**PA14_42200 – RraB domain-containing protein in Pseudomonas aeruginosa [A0A0H2Z9Q3]**

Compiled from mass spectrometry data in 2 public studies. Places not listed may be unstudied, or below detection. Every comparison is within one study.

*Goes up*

• transition to carbon starvation (immediately after switch) vs 48 h nitrogen starvation [Pseudomonas aeruginosa UCBPP-PA14 cells in MOPS minimal medium]: 1.7x (n=4)
• 24 h carbon starvation (after nitrogen starvation) vs 48 h nitrogen starvation [Pseudomonas aeruginosa UCBPP-PA14 cells in MOPS minimal medium]: 2.1x (n=4)
• 6 h vs 1 h of growth [Pseudomonas aeruginosa PA14 liquid cultures]: 1.8x (n=4)

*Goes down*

• nutrient-replete growth vs 48 h nitrogen starvation [Pseudomonas aeruginosa UCBPP-PA14 cells in MOPS minimal medium]: 8.9x (n=4)